== cldn3 (Claudin) in Gallus gallus ==

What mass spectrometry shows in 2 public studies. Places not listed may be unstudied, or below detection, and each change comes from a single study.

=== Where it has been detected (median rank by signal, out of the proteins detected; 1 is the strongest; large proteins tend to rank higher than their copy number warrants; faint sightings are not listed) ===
- bursa of Fabricius (Gallus gallus with Reticuloendotheliosis virus) | rank 2400 of 5600 (1 study)

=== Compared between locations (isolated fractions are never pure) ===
- Gallus gallus embryo cells | migrasomes (collagen) vs cell body | 2.4x lower (n=3)
- Gallus gallus embryo cells | migrasomes (trypsin) vs cell body | 2.4x lower (n=2)